**PREB Prolactin regulatory element binding in Gallus gallus [A0A8V0XWC7]**

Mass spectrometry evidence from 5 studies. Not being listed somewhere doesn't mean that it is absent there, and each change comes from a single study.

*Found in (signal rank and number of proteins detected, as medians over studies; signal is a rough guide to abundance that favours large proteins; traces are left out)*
- DT40 cells  #1600 of 4100 (1 study)
- chondrogenic micromass culture  #2000 of 5900 (1 study)
- brain  #2300 of 6300 (1 study)
- embryonic fibroblasts  #1600 of 2300 (1 study)
- liver  #2500 of 5300 (1 study)